NBAS subunit of NRZ tethering complex (NBAS) in Sus scrofa

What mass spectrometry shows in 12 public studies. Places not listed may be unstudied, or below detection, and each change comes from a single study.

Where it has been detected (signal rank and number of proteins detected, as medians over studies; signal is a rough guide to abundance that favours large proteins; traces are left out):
- pancreatic ductal organoids	no. 1600 of 8300 (1 study)
- granulosa cells	no. 1400 of 3700 (2 studies, 720 to 2100)
- caudate nucleus	no. 1600 of 5100 (1 study)
- pancreas	no. 1900 of 6500 (2 studies, 1600 to 2200)
- endometrium	no. 1800 of 5100 (1 study)
- liver	no. 2300 of 5600 (1 study)
- proximal colon	no. 2200 of 3500 (1 study)
- cerebral cortex	no. 2900 of 4600 (1 study)
- anterior pituitary cells	no. 3500 of 6400 (1 study)
- lung	no. 3600 of 6100 (1 study)
- left atrium	no. 3500 of 5200 (1 study)

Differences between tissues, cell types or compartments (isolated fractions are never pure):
- gastrointestinal mucus of adult pig; jejunum vs proximal colon: 1.4-fold higher (n=3)